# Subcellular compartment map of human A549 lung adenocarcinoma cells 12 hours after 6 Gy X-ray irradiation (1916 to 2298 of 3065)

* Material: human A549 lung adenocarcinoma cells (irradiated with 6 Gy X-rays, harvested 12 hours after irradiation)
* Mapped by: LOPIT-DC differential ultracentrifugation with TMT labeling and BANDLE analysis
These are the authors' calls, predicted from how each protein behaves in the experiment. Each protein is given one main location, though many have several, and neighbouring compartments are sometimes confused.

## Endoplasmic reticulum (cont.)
gene,protein_name,note
TTC17,Tetratricopeptide repeat protein 17,UniProt's location: cytoplasm and cell membrane
TUSC3,Dolichyl-diphosphooligosaccharide--protein glycosyltransferase subunit TUSC3,
TXNDC12,Thioredoxin domain-containing protein 12,
TXNDC15,Thioredoxin domain-containing protein 15,UniProt's location: cell projection and cilium membrane
TXNDC5,Thioredoxin domain-containing protein 5,
TYW1,S-adenosyl-L-methionine-dependent tRNA 4-demethylwyosine synthase TYW1,
UBAC2,Ubiquitin-associated domain-containing protein 2,
UBE2G2,Ubiquitin-conjugating enzyme E2 G2,
UBE2J1,Ubiquitin-conjugating enzyme E2 J1,
UBL3,Ubiquitin-like protein 3,UniProt's location: cell membrane
UBXN4,UBX domain-containing protein 4,
UBXN8,UBX domain-containing protein 8,
UFL1,E3 UFM1-protein ligase 1,
UFSP2,Ufm1-specific protease 2,
UGGT1,UDP-glucose:glycoprotein glucosyltransferase 1,
UNC93B1,Protein unc-93 homolog B1,
USE1,Vesicle transport protein USE1,
VAPA,Vesicle-associated membrane protein-associated protein A,
VAPB,Vesicle-associated membrane protein-associated protein B/C,
VCAN,Versican core protein,UniProt's location: secreted and extracellular space
VEZT,Vezatin,UniProt's location: cell membrane and cell projection
VKORC1L1,Vitamin K epoxide reductase complex subunit 1-like protein 1,
VMA12,Vacuolar ATPase assembly protein VMA12,
VMA21,Vacuolar ATPase assembly integral membrane protein VMA21,
VMP1,Vacuole membrane protein 1,
VPS41,Vacuolar protein sorting-associated protein 41 homolog,UniProt's location: endosome membrane and late endosome membrane
VRK2,Serine/threonine-protein kinase VRK2,
VTN,Vitronectin,UniProt's location: secreted and extracellular space
WFS1,Wolframin,
XXYLT1,Xyloside xylosyltransferase 1,
YKT6,Synaptobrevin homolog YKT6,UniProt's location: cytoplasm and cytosol
ZMPSTE24,CAAX prenyl protease 1 homolog,
ZW10,Centromere/kinetochore protein zw10 homolog,

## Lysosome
gene_name,description,note
ABCB6,ATP-binding cassette sub-family B member 6,
ACP2,Lysosomal acid phosphatase,
AGA,N(4)-(beta-N-acetylglucosaminyl)-L-asparaginase,
ARL8B,ADP-ribosylation factor-like protein 8B,
ARSA,Arylsulfatase A,
ASAH1,Acid ceramidase,
CLN5,Bis(monoacylglycero)phosphate synthase CLN5,
CTBS,Di-N-acetylchitobiase,
CTSA,Lysosomal protective protein,
CTSB,Cathepsin B,
CTSC,Dipeptidyl peptidase 1,
CTSL,Procathepsin L,
CTSZ,Cathepsin Z,
DNASE2,Deoxyribonuclease-2-alpha,
DPP7,Dipeptidyl peptidase 2,
ECI2,Enoyl-CoA delta isomerase 2,UniProt's location: mitochondrion and peroxisome
EPDR1,Mammalian ependymin-related protein 1,
FTH1,Ferritin heavy chain,
FTL,Ferritin light chain,
FUCA1,Tissue alpha-L-fucosidase,
FUCA2,Plasma alpha-L-fucosidase,UniProt's location: secreted
GAA,Lysosomal alpha-glucosidase,
GALC,Galactocerebrosidase,
GALNS,N-acetylgalactosamine-6-sulfatase,
GBA1,Lysosomal acid glucosylceramidase,
GGH,Gamma-glutamyl hydrolase,
GLA,Alpha-galactosidase A,
GLB1,Beta-galactosidase,
GLMP,Glycosylated lysosomal membrane protein,
GM2A,Ganglioside GM2 activator,
GNS,N-acetylglucosamine-6-sulfatase,
GRN,Progranulin,
GSTK1,Glutathione S-transferase kappa 1,UniProt's location: peroxisome
GUSB,Beta-glucuronidase,
HEXA,Beta-hexosaminidase subunit alpha,
HEXB,Beta-hexosaminidase subunit beta,
IFI30,Gamma-interferon-inducible lysosomal thiol reductase,
LAMP1,Lysosome-associated membrane glycoprotein 1,
LAMP2,Lysosome-associated membrane glycoprotein 2,
LAMTOR1,Ragulator complex protein LAMTOR1,
LAMTOR2,Ragulator complex protein LAMTOR2,
LAMTOR3,Ragulator complex protein LAMTOR3,
LAMTOR5,Ragulator complex protein LAMTOR5,
LGMN,Legumain,
LIPA,Lysosomal acid lipase/cholesteryl ester hydrolase,
MAN2B1,Lysosomal alpha-mannosidase,
NAGA,Alpha-N-acetylgalactosaminidase,
NAGLU,Alpha-N-acetylglucosaminidase,
NEU1,Sialidase-1,
NHLRC3,NHL repeat-containing protein 3,UniProt's location: secreted
NPC1,NPC intracellular cholesterol transporter 1,
NPC2,NPC intracellular cholesterol transporter 2,
OSTM1,Osteopetrosis-associated transmembrane protein 1,
PECR,Peroxisomal trans-2-enoyl-CoA reductase,UniProt's location: peroxisome
PIP4P1,"Type 1 phosphatidylinositol 4,5-bisphosphate 4-phosphatase",
PLA2G15,Lysosomal phospholipase A and acyltransferase,
PLBD2,Putative phospholipase B-like 2,
PLD3,5'-3' exonuclease PLD3,
PNPLA8,Calcium-independent phospholipase A2-gamma,UniProt's location: endoplasmic reticulum and mitochondrion
PPT1,Palmitoyl-protein thioesterase 1,
PRCP,Lysosomal Pro-X carboxypeptidase,
PSAP,Prosaposin,
RNASET2,Ribonuclease T2,
SCARB2,Lysosome membrane protein 2,
SCCPDH,Saccharopine dehydrogenase-like oxidoreductase,
SCPEP1,Retinoid-inducible serine carboxypeptidase,UniProt's location: secreted
SERPINE2,Glia-derived nexin,UniProt's location: secreted and extracellular space
SGSH,N-sulphoglucosamine sulphohydrolase,
SIAE,Sialate O-acetylesterase,
SLC15A4,Solute carrier family 15 member 4,
SLC35F6,Solute carrier family 35 member F6,
STK11IP,Serine/threonine-protein kinase 11-interacting protein,UniProt's location: cytoplasm
TM7SF3,Transmembrane 7 superfamily member 3,UniProt's location: cell membrane
TMEM192,Transmembrane protein 192,
TPP1,Tripeptidyl-peptidase 1,

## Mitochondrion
gene_name,name,note
AARS2,"Alanine--tRNA ligase, mitochondrial",
ABCB7,"Iron-sulfur clusters transporter ABCB7, mitochondrial",
ABCB8,Mitochondrial potassium channel ATP-binding subunit,
ABHD10,"Palmitoyl-protein thioesterase ABHD10, mitochondrial",
ABHD11,sn-1-specific diacylglycerol lipase ABHD11,
ACAA2,"3-ketoacyl-CoA thiolase, mitochondrial",
ACAD8,"Isobutyryl-CoA dehydrogenase, mitochondrial",
ACAD9,"Complex I assembly factor ACAD9, mitochondrial",
ACADM,"Medium-chain specific acyl-CoA dehydrogenase, mitochondrial",
ACADSB,"Short/branched chain specific acyl-CoA dehydrogenase, mitochondrial",
ACADVL,"Very long-chain specific acyl-CoA dehydrogenase, mitochondrial",
ACAT1,"Acetyl-CoA acetyltransferase, mitochondrial",
ACO2,"Aconitate hydratase, mitochondrial",
ACOT1,Acyl-coenzyme A thioesterase 1,UniProt's location: cytoplasm and cytosol
ACOT13,Acyl-coenzyme A thioesterase 13,
ACOT9,"Acyl-coenzyme A thioesterase 9, mitochondrial",
ACSF2,"Medium-chain acyl-CoA ligase ACSF2, mitochondrial",
ACSF3,"Malonate--CoA ligase ACSF3, mitochondrial",
ACSM3,"Acyl-coenzyme A synthetase ACSM3, mitochondrial",
ADCK5,Uncharacterized aarF domain-containing protein kinase 5,UniProt's location: membrane
AFG3L2,Mitochondrial inner membrane m-AAA protease component AFG3L2,
AGK,"Acylglycerol kinase, mitochondrial",
AGMAT,"Guanidino acid hydrolase, mitochondrial",
AGPAT5,1-acyl-sn-glycerol-3-phosphate acyltransferase epsilon,
AIFM1,"Apoptosis-inducing factor 1, mitochondrial",
AK2,"Adenylate kinase 2, mitochondrial",
AK3,"GTP:AMP phosphotransferase AK3, mitochondrial",
AK4,"Adenylate kinase 4, mitochondrial",
ALAS1,"5-aminolevulinate synthase, non-specific, mitochondrial",
ALDH18A1,Delta-1-pyrroline-5-carboxylate synthase,
ALDH1B1,"Aldehyde dehydrogenase X, mitochondrial",
ALDH1L2,Mitochondrial 10-formyltetrahydrofolate dehydrogenase,
ALDH2,"Aldehyde dehydrogenase, mitochondrial",
ALDH4A1,"Delta-1-pyrroline-5-carboxylate dehydrogenase, mitochondrial",
ALDH5A1,"Succinate-semialdehyde dehydrogenase, mitochondrial",
ALDH6A1,"Methylmalonate-semialdehyde/malonate-semialdehyde dehydrogenase [acylating], mitochondrial",
ALDH7A1,Alpha-aminoadipic semialdehyde dehydrogenase,
APOO,MICOS complex subunit MIC26,
APOOL,MICOS complex subunit MIC27,
ARMC1,Armadillo repeat-containing protein 1,
ARMC10,Armadillo repeat-containing protein 10,
ATAD1,Outer mitochondrial transmembrane helix translocase,
ATAD3A,ATPase family AAA domain-containing protein 3A,
ATP5F1A,"ATP synthase F(1) complex subunit alpha, mitochondrial",
ATP5F1B,"ATP synthase F(1) complex subunit beta, mitochondrial",
ATP5F1C,"ATP synthase F(1) complex subunit gamma, mitochondrial",
ATP5F1D,"ATP synthase F(1) complex subunit delta, mitochondrial",
ATP5F1E,"ATP synthase F(1) complex subunit epsilon, mitochondrial",
ATP5IF1,"ATPase inhibitor, mitochondrial",
ATP5ME,"ATP synthase F(0) complex subunit e, mitochondrial",
ATP5MF,"ATP synthase F(0) complex subunit f, mitochondrial",
ATP5MG,"ATP synthase F(0) complex subunit g, mitochondrial",
ATP5MJ,"ATP synthase F(0) complex subunit j, mitochondrial",
ATP5MK,"ATP synthase F(0) complex subunit k, mitochondrial",
ATP5PB,"ATP synthase peripheral stalk subunit b, mitochondrial",
ATP5PD,"ATP synthase peripheral stalk subunit d, mitochondrial",
ATP5PF,"ATP synthase peripheral stalk subunit F6, mitochondrial",
ATP5PO,"ATP synthase peripheral stalk subunit OSCP, mitochondrial",
ATPAF1,ATP synthase mitochondrial F1 complex assembly factor 1,
ATPAF2,ATP synthase mitochondrial F1 complex assembly factor 2,
AUH,"Methylglutaconyl-CoA hydratase, mitochondrial",
BAK1,Bcl-2 homologous antagonist/killer,
BCAT2,"Branched-chain-amino-acid aminotransferase, mitochondrial",
BCKDHA,"2-oxoisovalerate dehydrogenase subunit alpha, mitochondrial",
BCL2L13,Bcl-2-like protein 13,
BCS1L,Mitochondrial chaperone BCS1,
BNIP3,BCL2/adenovirus E1B 19 kDa protein-interacting protein 3,
BOLA3,BolA-like protein 3,
BPHL,Serine hydrolase BPHL,
C1QBP,"Complement component 1 Q subcomponent-binding protein, mitochondrial",
C8orf82,UPF0598 protein C8orf82,
CARD19,Caspase recruitment domain-containing protein 19,
CARS2,"Probable cysteine--tRNA ligase, mitochondrial",
CBR4,3-oxoacyl-[acyl-carrier-protein] reductase,
CCDC51,Mitochondrial potassium channel,
CCDC90B,"Coiled-coil domain-containing protein 90B, mitochondrial",
CEND1,Cell cycle exit and neuronal differentiation protein 1,UniProt's location: membrane
CHCHD1,Small ribosomal subunit protein mS37,
CHCHD2,Coiled-coil-helix-coiled-coil-helix domain-containing protein 2,
CHCHD3,MICOS complex subunit MIC19,
CHCHD4,Mitochondrial intermembrane space import and assembly protein 40,
CHCHD5,Coiled-coil-helix-coiled-coil-helix domain-containing protein 5,
CHCHD6,MICOS complex subunit MIC25,
CISD1,CDGSH iron-sulfur domain-containing protein 1,
CISD3,"CDGSH iron-sulfur domain-containing protein 3, mitochondrial",
CKMT1A,"Creatine kinase U-type, mitochondrial",
CLPB,Mitochondrial disaggregase,
CLPP,"ATP-dependent Clp protease proteolytic subunit, mitochondrial",
CLPX,"ATP-dependent clpX-like chaperone, mitochondrial",
CLYBL,"Citramalyl-CoA lyase, mitochondrial",
CMC1,COX assembly mitochondrial protein homolog,
CMC2,COX assembly mitochondrial protein 2 homolog,
CMC4,Cx9C motif-containing protein 4,
COA3,"Cytochrome c oxidase assembly factor 3 homolog, mitochondrial",
COA4,"Cytochrome c oxidase assembly factor 4 homolog, mitochondrial",
COA5,Cytochrome c oxidase assembly factor 5,
COA6,Cytochrome c oxidase assembly factor 6 homolog,
COA7,Cytochrome c oxidase assembly factor 7,
COMTD1,Catechol O-methyltransferase domain-containing protein 1,UniProt's location: membrane
COQ3,"Ubiquinone biosynthesis O-methyltransferase, mitochondrial",
COQ5,"2-methoxy-6-polyprenyl-1,4-benzoquinol methylase, mitochondrial",
COQ6,"Ubiquinone biosynthesis monooxygenase COQ6, mitochondrial",
COQ7,"NADPH-dependent 3-demethoxyubiquinone 3-hydroxylase, mitochondrial",
COQ8A,"Atypical kinase COQ8A, mitochondrial",
COQ8B,"Atypical kinase COQ8B, mitochondrial",
COQ9,"Ubiquinone biosynthesis protein COQ9, mitochondrial",
COX11,"Cytochrome c oxidase assembly protein COX11, mitochondrial",
COX15,Heme A synthase COX15,
COX17,Cytochrome c oxidase copper chaperone,
COX19,Cytochrome c oxidase assembly protein COX19,
COX4I1,"Cytochrome c oxidase subunit 4 isoform 1, mitochondrial",
COX5A,"Cytochrome c oxidase subunit 5A, mitochondrial",
COX5B,"Cytochrome c oxidase subunit 5B, mitochondrial",
COX6B1,Cytochrome c oxidase subunit 6B1,
COX7A2,"Cytochrome c oxidase subunit 7A2, mitochondrial",
COX7A2L,"Cytochrome c oxidase subunit 7A2-like, mitochondrial",
COX7C,"Cytochrome c oxidase subunit 7C, mitochondrial",
CPOX,"Oxygen-dependent coproporphyrinogen-III oxidase, mitochondrial",
CPS1,"Carbamoyl-phosphate synthase [ammonia], mitochondrial",
CPT2,"Carnitine O-palmitoyltransferase 2, mitochondrial",
CRAT,Carnitine O-acetyltransferase,
CRYZ,Quinone oxidoreductase,UniProt's location: cytoplasm
CS,"Citrate synthase, mitochondrial",
CSRP1,Cysteine and glycine-rich protein 1,UniProt's location: nucleus
CYB5R1,NADH-cytochrome b5 reductase 1,UniProt's location: membrane
CYC1,"Cytochrome c1, heme protein, mitochondrial",
CYP24A1,"1,25-dihydroxyvitamin D(3) 24-hydroxylase, mitochondrial",
D2HGDH,"D-2-hydroxyglutarate dehydrogenase, mitochondrial",
DAP3,Small ribosomal subunit protein mS29,
DARS2,"Aspartate--tRNA ligase, mitochondrial",
DBT,"Lipoamide acyltransferase component of branched-chain alpha-keto acid dehydrogenase complex, mitochondrial",
DCXR,L-xylulose reductase,UniProt's location: membrane
DDX28,Probable ATP-dependent RNA helicase DDX28,
DECR1,"2,4-dienoyl-CoA reductase [(3E)-enoyl-CoA-producing], mitochondrial",
DGLUCY,"D-glutamate cyclase, mitochondrial",
DGUOK,"Deoxyguanosine kinase, mitochondrial",
DHODH,"Dihydroorotate dehydrogenase (quinone), mitochondrial",
DHTKD1,2-oxoadipate dehydrogenase complex component E1,
DIABLO,Diablo IAP-binding mitochondrial protein,
DLAT,"Dihydrolipoyllysine-residue acetyltransferase component of pyruvate dehydrogenase complex, mitochondrial",
DLD,"Dihydrolipoyl dehydrogenase, mitochondrial",
DLST,"Dihydrolipoyllysine-residue succinyltransferase component of 2-oxoglutarate dehydrogenase complex, mitochondrial",
DMAC2,Distal membrane-arm assembly complex protein 2,
DMAC2L,"ATP synthase subunit s, mitochondrial",
DNAJA3,"DnaJ homolog subfamily A member 3, mitochondrial",
DNAJC11,DnaJ homolog subfamily C member 11,
DNAJC19,Mitochondrial import inner membrane translocase subunit TIM14,
DNLZ,DNL-type zinc finger protein,
DUS2,tRNA-dihydrouridine(20) synthase [NAD(P)+]-like,UniProt's location: cytoplasm and endoplasmic reticulum
DUT,"Deoxyuridine 5'-triphosphate nucleotidohydrolase, mitochondrial",
EARS2,"Nondiscriminating glutamyl-tRNA synthetase EARS2, mitochondrial",
ECH1,"Delta(3,5)-Delta(2,4)-dienoyl-CoA isomerase, mitochondrial",
ECHS1,"Enoyl-CoA hydratase, mitochondrial",
ECI1,"Enoyl-CoA delta isomerase 1, mitochondrial",
EPN2,Epsin-2,UniProt's location: cytoplasm and cytoplasmic vesicle
ERAL1,"GTPase Era, mitochondrial",
ETFA,"Electron transfer flavoprotein subunit alpha, mitochondrial",
ETFB,Electron transfer flavoprotein subunit beta,
ETFDH,"Electron transfer flavoprotein-ubiquinone oxidoreductase, mitochondrial",
ETHE1,"Persulfide dioxygenase ETHE1, mitochondrial",
EXOG,"Nuclease EXOG, mitochondrial",
FAHD1,"Oxaloacetate tautomerase FAHD1, mitochondrial",
FAM136A,Protein FAM136A,
FAM162A,Protein FAM162A,
FASTKD1,"FAST kinase domain-containing protein 1, mitochondrial",
FASTKD2,"FAST kinase domain-containing protein 2, mitochondrial",
FASTKD5,"FAST kinase domain-containing protein 5, mitochondrial",
FDXR,"NADPH:adrenodoxin oxidoreductase, mitochondrial",
FECH,"Ferrochelatase, mitochondrial",
FH,"Fumarate hydratase, mitochondrial",
FMC1,Protein FMC1 homolog,
FOXRED1,FAD-dependent oxidoreductase domain-containing protein 1,
FUNDC2,FUN14 domain-containing protein 2,
FXN,"Frataxin, mitochondrial",
GADD45GIP1,Large ribosomal subunit protein mL64,
GATC,"Glutamyl-tRNA(Gln) amidotransferase subunit C, mitochondrial",
GATD3,"Glutamine amidotransferase-like class 1 domain-containing protein 3, mitochondrial",
GCDH,"Glutaryl-CoA dehydrogenase, mitochondrial",
GCSH,"Glycine cleavage system H protein, mitochondrial",
GDAP1,Ganglioside-induced differentiation-associated protein 1,
GFER,FAD-linked sulfhydryl oxidase ALR,
GFM1,"Elongation factor G, mitochondrial",
GFM2,"Ribosome-releasing factor 2, mitochondrial",
GHITM,Growth hormone-inducible transmembrane protein,
GLDC,"Glycine dehydrogenase (decarboxylating), mitochondrial",
GLRX5,"Glutaredoxin-related protein 5, mitochondrial",
GLS,"Glutaminase kidney isoform, mitochondrial",
GOT2,"Aspartate aminotransferase, mitochondrial",
GPD2,"Glycerol-3-phosphate dehydrogenase, mitochondrial",
GPX1,Glutathione peroxidase 1,
GRPEL1,"GrpE protein homolog 1, mitochondrial",
GRPEL2,"GrpE protein homolog 2, mitochondrial",
GRSF1,G-rich sequence factor 1,
GSTZ1,Maleylacetoacetate isomerase,UniProt's location: cytoplasm
GTPBP10,GTP-binding protein 10,UniProt's location: nucleus and nucleolus
GTPBP6,Putative GTP-binding protein 6,
HADH,"Hydroxyacyl-coenzyme A dehydrogenase, mitochondrial",
HADHA,"Trifunctional enzyme subunit alpha, mitochondrial",
HADHB,"Trifunctional enzyme subunit beta, mitochondrial",
HARS2,"Histidine--tRNA ligase, mitochondrial",
HAX1,HCLS1-associated protein X-1,
HCCS,Holocytochrome c-type synthase,
HDHD3,Haloacid dehalogenase-like hydrolase domain-containing protein 3,
HDHD5,Haloacid dehalogenase-like hydrolase domain-containing 5,
HIBADH,"3-hydroxyisobutyrate dehydrogenase, mitochondrial",
HIBCH,"3-hydroxyisobutyryl-CoA hydrolase, mitochondrial",
HINT2,Adenosine 5'-monophosphoramidase HINT2,
HIP1,Huntingtin-interacting protein 1,UniProt's location: cytoplasm and nucleus
HK1,Hexokinase-1,
HKDC1,Hexokinase HKDC1,
HMGCL,"Hydroxymethylglutaryl-CoA lyase, mitochondrial",
HSD17B10,3-hydroxyacyl-CoA dehydrogenase type-2,
HSD17B8,(3R)-3-hydroxyacyl-CoA dehydrogenase,
HSDL1,Inactive hydroxysteroid dehydrogenase-like protein 1,
HSDL2,Hydroxysteroid dehydrogenase-like protein 2,
HSPA9,"Stress-70 protein, mitochondrial",
HSPD1,"60 kDa heat shock protein, mitochondrial",
HSPE1,"10 kDa heat shock protein, mitochondrial",
HTRA2,"Serine protease HTRA2, mitochondrial",
IARS2,"Isoleucine--tRNA ligase, mitochondrial",
IBA57,"Iron-sulfur cluster assembly factor IBA57, mitochondrial",
IDH2,"Isocitrate dehydrogenase [NADP], mitochondrial",
IDH3A,"Isocitrate dehydrogenase [NAD] subunit alpha, mitochondrial",
IDH3B,"Isocitrate dehydrogenase [NAD] subunit beta, mitochondrial",
IDH3G,"Isocitrate dehydrogenase [NAD] subunit gamma, mitochondrial",
IMMT,MICOS complex subunit MIC60,
ISCA1,"Iron-sulfur cluster assembly 1 homolog, mitochondrial",
ISCA2,"Iron-sulfur cluster assembly 2 homolog, mitochondrial",
ISCU,Iron-sulfur cluster assembly enzyme ISCU,
ISOC2,Isochorismatase domain-containing protein 2,UniProt's location: cytoplasm and nucleus
IVD,"Isovaleryl-CoA dehydrogenase, mitochondrial",
KGD4,Alpha-ketoglutarate dehydrogenase component 4,
L2HGDH,"L-2-hydroxyglutarate dehydrogenase, mitochondrial",
LACTB,"Serine beta-lactamase-like protein LACTB, mitochondrial",
LAP3,Cytosol aminopeptidase,UniProt's location: cytoplasm
LARS2,"Leucine--tRNA ligase, mitochondrial",
LETM1,Mitochondrial proton/calcium exchanger protein,
LIMA1,LIM domain and actin-binding protein 1,UniProt's location: cytoplasm and cell junction
LONP1,"Lon protease homolog, mitochondrial",
LRPPRC,"Leucine-rich PPR motif-containing protein, mitochondrial",
LYRM2,LYR motif-containing protein 2,
LYRM4,LYR motif-containing protein 4,
MAIP1,"m-AAA protease-interacting protein 1, mitochondrial",
MARCHF5,E3 ubiquitin-protein ligase MARCHF5,
MAVS,Mitochondrial antiviral-signaling protein,
MCAT,"Malonyl-CoA-acyl carrier protein transacylase, mitochondrial",
MCCC1,"Methylcrotonoyl-CoA carboxylase subunit alpha, mitochondrial",
MCCC2,"Methylcrotonoyl-CoA carboxylase beta chain, mitochondrial",
MCEE,"Methylmalonyl-CoA epimerase, mitochondrial",
MCU,"Calcium uniporter protein, mitochondrial",
MDH2,"Malate dehydrogenase, mitochondrial",
ME2,"NAD-dependent malic enzyme, mitochondrial",
ME3,"NADP-dependent malic enzyme, mitochondrial",
MECR,"Enoyl-[acyl-carrier-protein] reductase, mitochondrial",
METTL15,12S rRNA N(4)-cytidine methyltransferase METTL15,
METTL17,"Ribosome assembly protein METTL17, mitochondrial",
MFF,Mitochondrial fission factor,
MFN2,Mitofusin-2,
MGME1,Mitochondrial genome maintenance exonuclease 1,
MGST3,"Glutathione S-transferase 3, mitochondrial",
MICU1,"Calcium uptake protein 1, mitochondrial",
MICU2,"Calcium uptake protein 2, mitochondrial",
MIEF1,Mitochondrial ribosome and complex I assembly factor AltMIEF1,
MIPEP,Mitochondrial intermediate peptidase,
MISP,Mitotic interactor and substrate of PLK1,UniProt's location: cell junction and focal adhesion
MIX23,Protein MIX23,
MMAB,Corrinoid adenosyltransferase MMAB,
MMUT,"Methylmalonyl-CoA mutase, mitochondrial",
MPV17,Mitochondrial inner membrane protein Mpv17,
MRM1,"rRNA methyltransferase 1, mitochondrial",
MRM3,"rRNA methyltransferase 3, mitochondrial",
MRPL1,Large ribosomal subunit protein uL1m,
MRPL10,Large ribosomal subunit protein uL10m,
MRPL11,Large ribosomal subunit protein uL11m,
MRPL12,Large ribosomal subunit protein bL12m,